**Sorbs2 sorbin and SH3 domain-containing protein 2 in Cavia porcellus**

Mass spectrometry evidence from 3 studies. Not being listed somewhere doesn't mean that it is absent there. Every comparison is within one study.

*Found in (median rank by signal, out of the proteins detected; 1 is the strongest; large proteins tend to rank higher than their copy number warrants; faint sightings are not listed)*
• choroid — no. 310 of 6700 (1 study)
• retina — no. 570 of 6600 (1 study)
• sclera — no. 770 of 6100 (1 study)
• cochlea — no. 700 of 1300 (1 study)

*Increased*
• left ventricle free wall of guinea pig hearts | aortic constriction plus isoproterenol heart failure vs sham control | 1.7-fold (n=4)

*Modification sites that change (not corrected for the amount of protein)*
• S266 phosphorylation (XP_013007101.1): left ventricle free wall of guinea pig hearts | aortic constriction plus isoproterenol heart failure vs sham control | 1.4-fold lower (n=4)
• S957 phosphorylation (XP_013007101.1): left ventricle free wall of guinea pig hearts | aortic constriction plus isoproterenol heart failure vs sham control | 1.5-fold higher (n=4)
• S959 phosphorylation (XP_013007101.1): left ventricle free wall of guinea pig hearts | SB p38 inhibitor treatment vs no inhibitor, both in aortic constriction plus isoproterenol heart failure | 1.4-fold lower (n=4)
• S960 phosphorylation (XP_013007101.1): left ventricle free wall of guinea pig hearts | SB p38 inhibitor treatment vs no inhibitor, both in aortic constriction plus isoproterenol heart failure | 1.8-fold lower (n=4)